== Metabolites identified in mouse fetal heart from diabetic pregnancies ==

Hearts were taken from fetuses of hyperglycemic Akita dams between embryonic days 10.5 and 15.5, after the dam received a 3-hour tail-vein infusion of 13C-labelled glucose. Akita mice carry an insulin 2 mutation that causes insulin deficiency and diabetes. Polar metabolites were extracted in cold methanol:water, analysed by HILIC LC-MS/MS and named by spectral library matching.

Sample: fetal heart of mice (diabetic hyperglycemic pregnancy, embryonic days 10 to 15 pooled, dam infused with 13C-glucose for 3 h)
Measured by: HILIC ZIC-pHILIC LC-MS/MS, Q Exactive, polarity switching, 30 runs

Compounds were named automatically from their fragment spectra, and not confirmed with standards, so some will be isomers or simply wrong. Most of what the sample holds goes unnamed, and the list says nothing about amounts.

Arginine  identified in 30 of 30 runs
CDP-choline  identified in 30 of 30 runs
Glutamine  identified in 30 of 30 runs
Histidine  identified in 30 of 30 runs
Homoarginine  identified in 30 of 30 runs
Methionine  identified in 30 of 30 runs
N-Methyllysine  identified in 30 of 30 runs
Nicotinamide  identified in 30 of 30 runs
Pantothenic acid  identified in 30 of 30 runs
Phosphocholine  identified in 30 of 30 runs
S-Adenosylmethionine  identified in 30 of 30 runs
Tyrosine  identified in 30 of 30 runs
Glutamic acid  identified in 27 of 30 runs
Kynurenine  identified in 27 of 30 runs
N-Monomethylarginine  identified in 27 of 30 runs
Creatine  identified in 24 of 30 runs
S-Adenosylhomocysteine  identified in 23 of 30 runs
Methionine sulfoxide  identified in 22 of 30 runs
Choline  identified in 21 of 30 runs
Phenylalanine  identified in 20 of 30 runs
Ergothioneine  identified in 17 of 30 runs
Spermidine  identified in 13 of 30 runs
Glycerophosphocholine  identified in 9 of 30 runs
Proline  identified in 9 of 30 runs
Pseudouridine  identified in 9 of 30 runs
Spaglumic acid  identified in 9 of 30 runs
Serine  identified in 8 of 30 runs
Adenosine  identified in 6 of 30 runs
Argininosuccinic acid  identified in 3 of 30 runs
Citrulline  identified in 2 of 30 runs
Fructosyl-lysine  identified in 2 of 30 runs
UDP  identified in 2 of 30 runs

Methyl-donor metabolism (S-adenosylmethionine, S-adenosylhomocysteine) and the choline pathway (choline, phosphocholine, CDP-choline, glycerophosphocholine) are prominent, together with creatine, an energy buffer in heart muscle. Fructosyl-lysine is an early glycation product formed when glucose reacts with lysine, which is relevant in a hyperglycemic setting.